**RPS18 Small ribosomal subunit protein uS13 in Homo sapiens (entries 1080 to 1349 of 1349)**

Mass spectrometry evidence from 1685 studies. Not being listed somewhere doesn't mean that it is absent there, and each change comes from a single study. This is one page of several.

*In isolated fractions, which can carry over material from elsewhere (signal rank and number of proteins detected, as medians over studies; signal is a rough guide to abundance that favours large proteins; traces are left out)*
  HL-60 cells, nucleus | #270 of 1600 (2 studies, 160 to 370)
  NBL-S cells, plasma membrane | #470 of 4800 (1 study)
  U2OS cells, mitochondrial membranes | #410 of 3600 (1 study)
  MCF10A cells, extracellular vesicles | #310 of 2100 (1 study)
  colorectal cancer cell lines, culture medium | #430 of 4100 (1 study)
  iPSC-derived astrocytes, extracellular vesicles | #410 of 3600 (1 study)
  HCT116 cells, membranes | #380 of 3100 (2 studies, 200 to 560)
  placenta, extracellular matrix | #230 of 1100 (1 study)
  induced pluripotent stem cells, culture medium | #280 of 1600 (1 study)
  appendix, lysosome-enriched fraction | #340 of 2100 (1 study)
  MOLM-14 cells, extracellular vesicles | #390 of 2800 (1 study)
  Caco-2 cells, extracellular vesicles | #300 of 1700 (1 study)
  HEK293 cells, mitochondria | #410 of 3100 (6 studies, 130 to 750)
  brain microvascular endothelial cells, extracellular vesicles | #290 of 1500 (3 studies, 97 to 290)
  lung cancer cell lines, culture medium | #480 of 4100 (1 study)
  HEK293T cells, culture medium | #290 of 1600 (1 study)
  glioblastoma cells, mitochondria-associated membranes | #650 of 7500 (1 study)
  virions (Human betaherpesvirus 5 with Homo sapiens) | #360 of 2300 (2 studies, 120 to 600)
  K562 cells, lysosomes | #480 of 3700 (1 study)
  ARPE-19 cells, early endosomes | #400 of 2600 (1 study)
  A549 cells, late endosomes (Homo sapiens with Influenza A virus) | #670 of 7200 (1 study)
  K562 cells, mitochondria insoluble fraction | #410 of 2700 (1 study)
  MT-2 cells, culture medium (Homo sapiens with human T-lymphotropic virus 1) | #230 of 830 (1 study)
  RS4;11 cells, cell surface | #420 of 2600 (1 study)
  KU812 cells, RNA-binding proteome | #300 of 1400 (1 study)
  HaCaT cells, culture medium | #290 of 1300 (1 study)
  cancer-associated fibroblasts, culture medium | #530 of 4100 (1 study)
  regulatory T cells, extracellular vesicles | #240 of 840 (1 study)
  metastatic melanoma tissue, extracellular vesicles | #640 of 6000 (1 study)
  HCT116 cells, nucleus | #490 of 3500 (3 studies, 190 to 500)
  P493-6 cells, membranes | #440 of 2700 (1 study)
  HL-60 cells, SMA-resistant membranes | #310 of 1400 (1 study)
  HEK293T cells, mitochondria | #450 of 2800 (3 studies, 390 to 480)
  retina, extracellular vesicles | #310 of 1300 (1 study)
  adipocytes, extracellular vesicles | #260 of 920 (1 study)
  LN-308 cells, culture medium | #280 of 1100 (1 study)
  MDA-MB-231 cells, culture medium | #460 of 2800 (2 studies, 340 to 590)
  SW480 cells, culture medium | #530 of 3700 (2 studies, 360 to 710)
  middle frontal gyrus, membranes | #360 of 1700 (1 study)
  Caco-2 cells, culture medium | #400 of 2100 (2 studies, 340 to 470)
  ASC52telo cells, extracellular vesicles | #540 of 3700 (1 study)
  monocyte-derived macrophages, culture medium | #280 of 930 (1 study)
  neuroblastoma xenograft, plasma membrane | #600 of 4300 (1 study)
  trophectoderm stem cells, extracellular vesicles | #440 of 2300 (1 study)
  LoVo cells, culture medium | #430 of 2100 (1 study)
  stomach, ultrafiltrate below 10 kDa | #390 of 1700 (1 study)
  iPSC-derived motor neurons, synaptosomes | #540 of 3300 (1 study)
  pancreatic cancer cell lines, cell surface | #560 of 3600 (1 study)
  substantia nigra pars compacta, neuromelanin granules | #330 of 1200 (1 study)
  circulating angiogenic cells, culture medium | #320 of 1100 (1 study)
  LAPC-4 cells, extracellular vesicles | #720 of 5600 (1 study)
  COLO 205 cells, extracellular vesicles | #440 of 2100 (1 study)
  K562 cells, NP-40-soluble fraction | #710 of 5400 (1 study)
  HCT116 cells, culture medium | #470 of 2400 (1 study)
  OMM2.5 cells, extracellular vesicles | #390 of 1600 (1 study)
  SEM cells, cell surface | #480 of 2400 (1 study)
  C-33 A cells, cytoplasm | #470 of 2300 (1 study)
  naive pluripotent stem cells, chromatin | #740 of 5600 (1 study)
  COLO 205 cells, culture medium | #480 of 2200 (1 study)
  SiHa cells, cytoplasm | #470 of 2200 (1 study)
  neuroblastoma tumoroids, culture medium | #360 of 1200 (1 study)
  brain microvessels, microvessels | #420 of 1600 (1 study)
  N/TERT keratinocytes, cell surface | #560 of 2800 (1 study)
  amniotic fluid, extracellular vesicles | #670 of 4100 (2 studies, 570 to 770)
  SW480 cells, extracellular vesicles | #430 of 1600 (2 studies, 360 to 500)
  SUP-B15 cells, cell surface | #520 of 2300 (1 study)
  HD-MB03 cells, nucleus | #500 of 2200 (1 study)
  TOM-1 cells, cell surface | #530 of 2300 (1 study)
  HEK293T cells, lysosomes | #570 of 2700 (1 study)
  HCT116 cells, mitochondria | #580 of 2700 (1 study)
  HAP1 cells, nucleus | #560 of 2400 (1 study)
  HT-29 cells, culture medium | #520 of 2200 (1 study)
  ARPE-19 cells, extracellular vesicles | #470 of 1700 (1 study)
  primary NK cells, extracellular vesicles | #480 of 1700 (1 study)
  REH cells, cell surface | #550 of 2300 (1 study)
  fetal cortex cerebroids, cellular CHAPS-soluble fraction | #600 of 2700 (1 study)
  MCF7 cells, membrane and organelle fraction | #520 of 1800 (1 study)
  MDA-MB-231 cells, mitochondria | #560 of 2100 (1 study)
  bronchial epithelial cells, mucus | #780 of 4000 (1 study)
  DOK cells, migrasomes | #600 of 2300 (1 study)
  mesenchymal stromal cells, extracellular vesicles | #590 of 2200 (1 study)
  KM12L4a cells, culture medium | #660 of 2700 (1 study)
  fibroblasts, nucleus | #1000 of 6600 (1 study)
  iPSC-derived cortical neurons, insoluble fraction | #730 of 3200 (1 study)
  fibroblasts, nucleus (Homo sapiens with Murine respirovirus) | #1100 of 6600 (1 study)
  IMR-90 cells, soluble fraction | #1100 of 7100 (1 study)
  RPE1 cells, chromatin | #880 of 4600 (1 study)
  NB-EBC1 cells, plasma membrane | #920 of 5000 (1 study)
  stem cells from human exfoliated deciduous teeth, culture medium | #610 of 2100 (1 study)
  T128 cells, cell surface | #710 of 2800 (1 study)
  dental pulp stem cells, culture medium | #650 of 2300 (1 study)
  pancreatic ductal adenocarcinoma cells, secretome | #750 of 3100 (1 study)
  SH-SY5Y cells, mitochondria | #750 of 3000 (1 study)
  BxPC-3 cells, culture medium | #700 of 2600 (1 study)
  HNSCC cell lines, culture medium | #770 of 3000 (1 study)
  Caco-2 cells, membranes | #720 of 2600 (1 study)
  angular gyrus, Sarkosyl-soluble fraction | #900 of 4000 (1 study)
  lung, soluble fraction | #680 of 2300 (1 study)
  nasal epithelial cells, mucus | #900 of 4000 (1 study)
  myotubes, culture medium | #720 of 2500 (1 study)
  colorectal cancer organoids, culture medium | #900 of 3700 (1 study)
  brain white matter, myelin | #1000 of 4600 (1 study)
  Huh7 cells, nucleus | #1000 of 4200 (1 study)
  white matter, extracellular vesicles | #960 of 3500 (1 study)
  angular gyrus, sarkosyl-insoluble fraction | #1400 of 7500 (1 study)
  retina, lysis buffer extract | #1100 of 4400 (1 study)
  HBEC34-KT cells, culture medium | #1300 of 5000 (1 study)
  fibroblasts, cytosol | #1700 of 6100 (1 study)
  LS1034 cells, culture medium | #1700 of 5700 (1 study)
  fibroblasts, cytosol (Homo sapiens with Murine respirovirus) | #1700 of 5900 (1 study)

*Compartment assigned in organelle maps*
  ribosome | Flp-In 293 cells, U2OS cells, SGBS adipocytes, THP-1 cells, iNeurons, CFBE41o- cells

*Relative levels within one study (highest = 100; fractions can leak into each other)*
  induced pluripotent stem cells 100, neural progenitor cells 56, cortical neurons 37
  KOPN-8 cells cell surface 100, EBV B lymphoblastoid cells cell surface 80, BEL-1 cells cell surface 73, BV-173 cells cell surface 42, down to REH cells cell surface 35
  SD-1 cells 100, HEL92.1.7 cells 74, MOLM-13 cells 71, MM6 cells 70, down to Kasumi-1 cells 48
  cerebral cortex 100, medial ganglionic eminence 93, lateral ganglionic eminence 70, dorsal subventricular zone 61, down to spinal cord 42
  adipocytes 100, stromal vascular fraction 93, white adipose tissue 48
  MIA PaCa-2 cells 100, SW1990 cells 94, HPAC cells 86, Panc 10.05 cells 84, down to PANC-1 cells 28
  pancreatic stellate cells 100, PANC-1 and stellate cell co-culture 28, PANC-1 cells 28
  pancreatic stellate cells 100, PANC-1 cells 42, PANC-1 and stellate cell co-culture 38
  bone marrow reticulocytes 100, reticulocytes 8
  fractions of HEK293T cells: REEP5-positive ER membrane vesicles 100, microsomes 72, whole 36

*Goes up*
  PeS-9 (4 µM, 48 h) vs DMSO vehicle, in human 22Rv1 prostate cancer cells: 2x (n=3)
  riboflavin-deficient vs 1 µM riboflavin medium, 144 h, in human A375 melanoma cells: 1.7x (n=5)
  CR-1-31-B (10 nM, 36 h) vs DMSO, in human A375 melanoma cells: 1.5x (n=4)
  EBV infection (2 days) vs uninfected, in primary B cells isolated from human peripheral blood and cultured: 1.5x (n=3)
  EBV infection (4 days) vs uninfected, in primary B cells isolated from human peripheral blood and cultured: 1.7x (n=3)
  EBV infection (7 days) vs uninfected, in primary B cells isolated from human peripheral blood and cultured: 1.5x (n=3)
  EBV infection (14 days) vs uninfected, in primary B cells isolated from human peripheral blood and cultured: 1.4x (n=3)
  EBV infection (28 days) vs uninfected, in primary B cells isolated from human peripheral blood and cultured: 1.4x (n=3)
  bone marrow (immature) reticulocytes vs circulating reticulocytes, in human bone marrow reticulocytes vs human circulating reticulocytes isolated from peripheral blood: 12x (n=4)
  triple-negative breast tumor vs matched adjacent non-tumor tissue, in surgically resected breast tissue from patients with triple-negative breast cancer: 1.8x (n=9)
  48 h after BCR stimulation vs before stimulation, in primary chronic lymphocytic leukemia B cells from peripheral blood of patients, cultured ex vivo: 2x (n=6)
  96 h after BCR stimulation vs before stimulation, in primary chronic lymphocytic leukemia B cells from peripheral blood of patients, cultured ex vivo: 3.3x (n=6)
  AIFM1 knockout vs wild type, in AIFM1 complex size-exclusion fractions (100-200 kDa) of lysates from human HEK293T cells: quantified only in AIFM1 KO (n=4)
  MG132 vs DMSO in cysteine-free medium, in human HEK293T cells: 2.2x (n=4)
  HNF4A DNA-binding domain deletion vs wild type, at day 16, in immature hepatocytes (day 16 of differentiation) derived from human embryonic stem cells: 1.6x (n=4)
  aneurysm tissue without thrombus vs control aorta, in infrarenal abdominal aorta tissue from human adults: 1.9x (n=5)
  JC polyomavirus infection (day 14) vs mock infection, in small extracellular vesicles from the supernatant of human iPSC-derived astrocytes: 1.5x (n=4)
  JC polyomavirus infection (day 21) vs mock infection, in small extracellular vesicles from the supernatant of human iPSC-derived astrocytes: 1.9x (n=4)
  JC polyomavirus infection (day 28) vs mock infection, in small extracellular vesicles from the supernatant of human iPSC-derived astrocytes: 1.9x (n=4)
  heat shock (1 h recovery) vs mock shock, in NP-40-soluble proteins of human K562 cells: 1.3x (n=3)
  severe alcohol-related hepatitis vs healthy liver, in RIPA-insoluble protein fraction of human liver tissue: 2.4x (n=11)
  MALAT1 knockdown vs negative control, in human LM3 hepatocellular carcinoma cells: 1.7x (n=3)
  CL1-5 cell line vs CL1-0 cell line, in membrane proteins from human lung adenocarcinoma cell lines: 1.7x (n=3)
  formalin-fixed paraffin-embedded vs fresh frozen preservation, in WHO grade I meningioma tumour tissue from patients: 4.2x (n=8)
  48 h after enzymatic dissociation vs undissociated monolayer, in human induced pluripotent stem cell-derived retinal pigment epithelium monolayers: 1.3x (n=3)
  type B3 thymoma vs type A thymoma, in human thymus tissue: 1.9x (n=5)

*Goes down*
  actinomycin D + nutlin-3a vs untreated, in human A549 lung carcinoma cells (lysate): 1.8x (n=3)
  term vs second trimester gestation, in extracellular vesicles isolated from human amniotic fluid: 1.7x (n=6)
  prototypic OROV BeAn infection vs mock, in brain organoids derived from human induced pluripotent stem cells: 2.1x (n=3)
  novel reassortant OROV infection vs mock, in brain organoids derived from human induced pluripotent stem cells: 1.8x (n=3)
  tazemetostat vs DMSO, wild-type HIV-1 infection, in human CD4+ T cells infected in vitro with wild-type HIV-1: 1.6x (n=6)
  TWS119 (7 µmol/L) vs DMSO, in chronically stimulated human primary CD8+ T cells expanded in culture: 4.4x (n=3)
  day 25 vs day 0 of differentiation, in human cerebral organoids derived from stem cells: 1.3x (n=4)
  day 43 vs day 0 of differentiation, in human cerebral organoids derived from stem cells: 1.7x (n=4)
  day 70 vs day 0 of differentiation, in human cerebral organoids derived from stem cells: 1.9x (n=4)
  day 120 vs day 0 of differentiation, in human cerebral organoids derived from stem cells: 1.8x (n=4)
  L37AY40A mutant anastellin (30 µM, 24 h) vs untreated, in conditioned basal media from primary human coronary artery smooth muscle cells: quantified only in control (n=3)
  cortical organoids (IDMA medium) vs undifferentiated iPSCs, in 10-week cortical organoids differentiated from human induced pluripotent stem cells vs human induced pluripotent stem cells (UCLiOO017-A-1 line): 1.8x (n=3)
  cortical organoids (BrainPhys medium) vs undifferentiated iPSCs, in 10-week cortical organoids differentiated from human induced pluripotent stem cells vs human induced pluripotent stem cells (UCLiOO017-A-1 line): 4x (n=3)
  FBL knockdown vs scrambled control, 96 h, in cultured human cells: 1.6x (n=3)
  STM METTL3 inhibitor vs DMSO, in cultured human cells: 1.4x (n=4)
  14 days of differentiation (PBS) vs undifferentiated, in human neural stem cells differentiated in culture for 14 days vs human neural stem cells in culture: 1.6x (n=3)
  30 days of differentiation vs undifferentiated stem cells, in human neocortex-derived neuroepithelial stem cell cultures: 2x (n=3)
  60 days of differentiation vs undifferentiated stem cells, in human neocortex-derived neuroepithelial stem cell cultures: 1.7x (n=3)
  90 days of differentiation vs undifferentiated stem cells, in human neocortex-derived neuroepithelial stem cell cultures: 1.7x (n=3)
  120 days of differentiation vs undifferentiated stem cells, in human neocortex-derived neuroepithelial stem cell cultures: 1.7x (n=2)
  embryoid body differentiation vs undifferentiated stem cells, in embryoid bodies differentiated from human HS980 embryonic stem cells vs human HS980 embryonic stem cells: 1.3x (n=3)
  neoplastic parenchyma vs histologically healthy acinar parenchyma, in microdissected parenchymal regions of pancreas from pancreatic ductal adenocarcinoma patients: 1.8x (n=9)
  UVA irradiation (24 h) vs unirradiated, in human HaCaT keratinocyte cell line: 1.9x (n=5)
  heat shock vs control, in crude chromatin fraction of human HEK293 cells: 2.1x (n=3)
  Torin2 (24 h) vs DMSO, in human HMC3 microglial cells: 1.6x (n=3)
  25 µM mitragynine (24 h) vs DMSO vehicle, in human HT-29 colorectal adenocarcinoma cells: 1.7x (n=5)
  poliovirus (3 h) vs mock, in polysomes isolated from human Huh7 cells: 2.3x (n=3)
  poliovirus (4 h) vs mock, in polysomes isolated from human Huh7 cells: 1.9x (n=3)
  day 7 vs day 0 of differentiation, in human imBMEP-A immortalized bone marrow erythroid progenitor cells: 2x (n=8)
  induced hepatocytes vs iPSCs, both control, in induced hepatocytes differentiated from human iPSCs in culture vs human induced pluripotent stem cells: 2.5x (n=5)
  Ngn2-induced neurons (18 days) vs hiPSCs, in human hiPSC-derived Ngn2-induced neurons vs human hiPSCs: 2.7x (n=2)
  differentiation time point 10 vs time point 1, in human iPSC-derived NGN2-induced glutamatergic neurons: 2.3x (n=2)
  day 2 vs day 0 of neuronal differentiation, in H9 human embryonic stem cells differentiating into induced neurons by NGN2 induction: 1.3x (n=2)
  day 4 vs day 0 of neuronal differentiation, in H9 human embryonic stem cells differentiating into induced neurons by NGN2 induction: 1.5x (n=2)
  day 6 vs day 0 of neuronal differentiation, in H9 human embryonic stem cells differentiating into induced neurons by NGN2 induction: 1.4x (n=2)
  day 8 vs day 0 of neuronal differentiation, in H9 human embryonic stem cells differentiating into induced neurons by NGN2 induction: 2.2x (n=2); this study has 2 more such comparisons
  9 days of differentiation vs undifferentiated iPSCs, in human iPSC-derived NGN2-induced glial-free excitatory neurons (igNeurons) differentiated from iPSCs: 2.7x (n=3)
  day 40 neurons vs undifferentiated iPSCs, in human iPSC-derived NGN2-induced glial-free excitatory neurons (igNeurons) differentiated from iPSCs: 4.7x (n=3)
  day 7 of neuronal induction vs undifferentiated iPSCs, in human iPSC-derived cells carrying doxycycline-inducible NGN2, cultured feeder-free: 1.9x (n=3)
  day 14 of neuronal induction vs undifferentiated iPSCs, in human iPSC-derived cells carrying doxycycline-inducible NGN2, cultured feeder-free: 2.1x (n=3)
  day 60 vs day 5 of maturation, wild type, in human iPSC-derived cardiomyocytes: 2.3x (n=3)
  day 60 vs day 5 of maturation, cTnC D65A mutant, in human iPSC-derived cardiomyocytes: 1.6x (n=3)
  day 17 of differentiation vs day 0, in human induced pluripotent stem cells differentiated into keratinocytes in culture: 1.5x (n=5)
  day 7 of neuronal differentiation vs undifferentiated iPSCs, in human KOLF2.1J iPSCs differentiated into neurons in culture: 2.7x (n=5)
  day 10 of neuronal differentiation vs undifferentiated iPSCs, in human KOLF2.1J iPSCs differentiated into neurons in culture: 4x (n=5)
  day 14 of neuronal differentiation vs undifferentiated iPSCs, in human KOLF2.1J iPSCs differentiated into neurons in culture: 3.5x (n=5)
  day 21 of neuronal differentiation vs undifferentiated iPSCs, in human KOLF2.1J iPSCs differentiated into neurons in culture: 4.7x (n=5)
  day 28 of neuronal differentiation vs undifferentiated iPSCs, in human KOLF2.1J iPSCs differentiated into neurons in culture: 5.1x (n=5)
  day 5 vs day 0 of doxycycline-induced NGN3 differentiation, in human NGN3-inducible iPSC-derived neurons (NGN3m line) differentiated in culture: 1.8x (n=3)
  day 5 vs day 3 of doxycycline-induced NGN3 differentiation, in human NGN3-inducible iPSC-derived neurons (NGN3m line) differentiated in culture: 1.7x (n=3)
  day 7 of differentiation vs day 0 iPSCs, in human Ff-I01 iPSCs differentiated into hepatocyte-like cells in 2D culture: 2.1x (n=3)
  day 9 of differentiation vs day 0 iPSCs, in human Ff-I01 iPSCs differentiated into hepatocyte-like cells in 2D culture: 1.4x (n=3)
  day 11 of differentiation vs day 0 iPSCs, in human Ff-I01 iPSCs differentiated into hepatocyte-like cells in 2D culture: 1.7x (n=3)
  day 13 of differentiation vs day 0 iPSCs, in human Ff-I01 iPSCs differentiated into hepatocyte-like cells in 2D culture: 2.2x (n=3); this study has 2 more such comparisons
  apical-out suspension culture vs Matrigel culture, both in differentiation medium for 6 days, in human jejunal enteroids derived from adult stem cells: 1.6x (n=4)
  differentiation day 3 (72 h) vs proliferating myoblasts (day -1), in immortalized human KM155C25 skeletal muscle satellite cells: 1.4x (n=3)
  differentiation day 4 (96 h) vs proliferating myoblasts (day -1), in immortalized human KM155C25 skeletal muscle satellite cells: 1.5x (n=3)
  day 15 of differentiation vs day 0, wild type, in human LUHMES cells differentiated towards neurons in culture: 2.5x (n=3)
  ovariectomy with vehicle vs intact mice with vehicle, in MM134 human lobular carcinoma cell xenograft tumours grown intraductally in mouse mammary glands: 1.9x (n=5)
  palbociclib (7 days) vs DMSO, in serum-containing medium, in human MDA-MB-231 breast cancer cells: 1.7x (n=2)
  palbociclib (7 days) vs DMSO, serum-free medium for the last 24 h, in human MDA-MB-231 breast cancer cells: 1.3x (n=3)
  differentiation time point 10 vs time point 1, in human iPSC-derived patterned motor neurons: 3.7x (n=2)
  neural progenitor cells vs pluripotent stem cells, in neural progenitor cells differentiated from human induced pluripotent stem cells vs human induced pluripotent stem cells: 1.8x (n=6)
  3D neurosphere culture vs 2D monolayer culture, in iPSC-derived neural stem cells from human donors: 1.3x (n=5)
  day 21 neural stem cells vs day 0 iPSCs, in 3D neural stem cell spheroids derived from human SBAD2 iPSCs by neural induction vs human SBAD2 induced pluripotent stem cells: 2.5x (n=5)
  acinar cell carcinoma vs normal, in formalin-fixed paraffin-embedded pancreas tissue from people: 1.8x (n=9)
  pancreatic ductal adenocarcinoma vs normal, in formalin-fixed paraffin-embedded pancreas tissue from people: 2.5x (n=9)
  5 uM brequinar (24 h) vs DMSO, in human PaTu-8902 pancreatic cancer cells: 1.3x (n=3)
  500 nM brequinar (7 days) vs DMSO, in human PaTu-8902 pancreatic cancer cells: 1.7x (n=3)
  5 uM brequinar (7 days) vs DMSO, in human PaTu-8902 pancreatic cancer cells: 2.8x (n=3)
  5 uM brequinar (24 h) vs DMSO, in human PaTu-8988T pancreatic cancer cells: 1.5x (n=3)
  day 8 vs day 0 of neuronal induction, 2D culture, in human ReNcell neural stem cells differentiated into neurons: 1.5x (n=2)
  day 18 vs day 0 of neuronal induction, 2D culture, in human ReNcell neural stem cells differentiated into neurons: 1.4x (n=2)
  day 8 vs day 0 of neuronal induction, 3D culture, in human ReNcell neural stem cells differentiated into neurons: 1.3x (n=2)
  day 18 vs day 0 of neuronal induction, 3D culture, in human ReNcell neural stem cells differentiated into neurons: 1.5x (n=2)
  retinoic acid in 10% FBS for 6 days vs undifferentiated, in human SH-SY5Y neuroblastoma cells: 2.1x (n=3)
  retinoic acid then retinoic acid plus TPA in 10% FBS for 6 days vs undifferentiated, in human SH-SY5Y neuroblastoma cells: 1.9x (n=3)
  retinoic acid in 3% FBS for 6 days vs undifferentiated, in human SH-SY5Y neuroblastoma cells: 1.8x (n=3)
  retinoic acid then retinoic acid plus TPA in 3% FBS for 6 days vs undifferentiated, in human SH-SY5Y neuroblastoma cells: 1.6x (n=3)
  500 nM decitabine vs untreated, in human SKOV3-IP1 ovarian cancer cells: 1.8x (n=3)
  periprosthetic joint infection vs non-infectious arthroplasty failure, in sonicate fluid from arthroplasty components removed at revision surgery from people: 1.6x (n=24)
  MZ1-resistant vs parental, in human SUM159 breast cancer cells: 1.8x (n=4)
  oxaliplatin vs untreated, both with scramble siRNA, in human SW620 colorectal cancer cells: 4.7x (n=3)
  oxaliplatin vs untreated, both with OGT knockdown, in human SW620 colorectal cancer cells: 5.8x (n=3)
  DON vs untreated, in human U1 promonocytic cells latently infected with HIV-1: 1.6x (n=3)
  DON plus prostratin vs untreated, in human U1 promonocytic cells latently infected with HIV-1: 1.7x (n=3)
  DON vs untreated, in human U937 promonocytic cells: 1.4x (n=3)
  DON plus prostratin vs untreated, in human U937 promonocytic cells: 1.5x (n=3)
  reconditioning with whole blood vs decellularized, in tissue-engineered human veins: 1.6x (n=15)

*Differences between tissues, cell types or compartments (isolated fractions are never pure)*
  EV-rich SEC fraction vs bulk protein SEC fraction, in Homo sapiens ascites: 6x higher (n=12)
  density fraction 8 vs fraction 1, in extracellular vesicles isolated by density gradient from postmortem brain tissue of individuals with Alzheimer's disease: 3.1x higher (n=5)
  P1 subpopulation vs unfractionated bulk sEVs, in Homo sapiens cardiac progenitor cells extracellular vesicles: 1.8x lower (n=4)
  nucleus vs cytosol, resting cells, in Homo sapiens CD4+ T cells: 2.8x lower (n=3)
  membrane/organelle fraction vs cytosol, resting cells, in Homo sapiens CD4+ T cells: 2.7x lower (n=3)
  nucleus vs cytoplasm in mock-infected cells, in Homo sapiens cultured cells: 2.2x higher (n=4)
  cultured fibroblasts vs cultured keratinocytes, in Homo sapiens: 1.8x higher (n=5)
  supermeres vs extracellular vesicle pellet, 2D culture, in conditioned medium of human DiFi colorectal cancer cells: 10x lower (n=3)
  supermeres vs extracellular vesicle pellet, 3D culture, in conditioned medium of human DiFi colorectal cancer cells: quantified only in EV pellet 3D (n=3)
  nuclear vs cytoplasmic fraction, mock-infected, in Homo sapiens foreskin fibroblasts: 1.6x lower (n=3)
  nuclear fraction vs cytoplasmic fraction, in Homo sapiens HEK293F cells: 1.9x lower (n=4)
  microsomes vs cell lysate, in human HEK293T cells expressing cleavable epitope-tagged REEP5: 1.9x higher (n=3)
  microsomes vs cell lysate, in human HEK293T cells expressing cleavable epitope-tagged SEC61b: 2.9x higher (n=3)
  30,000 g pellet vs 10,000 g pellet, in extracellular vesicles from conditioned medium of human Jurkat cells: 1.5x lower (n=3)
  100,000 g pellet vs 10,000 g pellet, in extracellular vesicles from conditioned medium of human Jurkat cells: 1.6x lower (n=3)
  low-density vs normal-density neutrophils, both from G-CSF-treated donors, in Homo sapiens: 2.7x higher (n=6)
  extracellular vesicle fraction vs soluble factor fraction, in serum-free conditioned medium of human MRC5 lung fibroblasts: 2.5x higher (n=5)
  islets vs exocrine tissue, non-pregnant, in Homo sapiens: 2.2x lower (n=6)
  PC3 vs 22RV1 cells, both vehicle controls in full medium, in Homo sapiens: 1.8x higher (n=2)
  RKO cells vs iPSCs, in Homo sapiens: 1.4x lower (n=3)
  skull vs pelvis, in Homo sapiens: 1.7x lower (n=15)
  spinal cord vs cerebral cortex, in formalin-fixed paraffin-embedded mid-gestation human fetal brain tissue (14-16 gestational weeks): 2x lower (n=6)
  small extracellular vesicles vs cell lysate, in human SW480 colorectal cancer cells: 2.8x lower (n=3)
  large extracellular vesicles vs cell lysate, in human SW480 colorectal cancer cells: 2.8x lower (n=3)
  small extracellular vesicles vs cell lysate, in human SW620 colorectal cancer cells: 11x lower (n=3)
  large extracellular vesicles vs cell lysate, in human SW620 colorectal cancer cells: 4.4x lower (n=3)
  fibroblast-like synoviocytes vs mesenchymal stromal cells, in Homo sapiens: 1.5x lower (n=5)
  whole adipose tissue vs stromal vascular fraction, in Homo sapiens: 1.9x lower (n=7)

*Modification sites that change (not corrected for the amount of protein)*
  K150 acetylation (P62269): HDAC2 knockout with catalytically inactive HDAC2 vs wild type, in human HAP1 cells: 1.6x lower (n=3)
  K150 acetylation (P62269): HDAC3 knockout with catalytically inactive HDAC3 vs wild type, in human HAP1 cells: 1.6x lower (n=3)
  K78 acetylation (P62269): HDAC3 knockout with catalytically inactive HDAC3 vs wild type, in human HAP1 cells: 1.4x lower (n=3)
  S2 phosphorylation (P62269): 30 min anti-IgM stimulation vs unstimulated, both with DMSO solvent, in human BL-2 Burkitt lymphoma cells: 1.6x higher (n=2)
  T60 phosphorylation (P62269): DYRK1A(WT)-SFB overexpression vs parental, in human RPE-1 retinal pigment epithelial cells: 1.3x higher (n=4)
  T60 phosphorylation (P62269): kinase-dead DYRK1A(K188R)-SFB vs wild-type DYRK1A-SFB overexpression, in human RPE-1 retinal pigment epithelial cells: 1.5x lower (n=4)